Saccharomyces cerevisiae Glutathione S-transferase 2 (GTT2) [Q12390]

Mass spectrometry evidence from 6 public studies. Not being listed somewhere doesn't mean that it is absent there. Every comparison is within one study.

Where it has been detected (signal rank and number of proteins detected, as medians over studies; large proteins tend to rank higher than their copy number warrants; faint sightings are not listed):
- cultured cells — no. 2000 of 3900 (5 studies, 1800 to 2300)

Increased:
- pho81 deletion vs wild type, both under phosphate starvation, in Saccharomyces cerevisiae W303-derived yeast cells: 1.7x (n=3)
- atg13 pho81 double deletion vs wild type, both under phosphate starvation, in Saccharomyces cerevisiae W303-derived yeast cells: 2.1x (n=3)
- desiccated and rehydrated soluble fraction vs total lysate, in clarified lysate of Saccharomyces cerevisiae BY4742 cells from log-phase culture: 1.7x (n=3)

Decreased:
- oleate vs glucose as carbon source, in whole cells of Saccharomyces cerevisiae strain BY4741: 18x (n=4)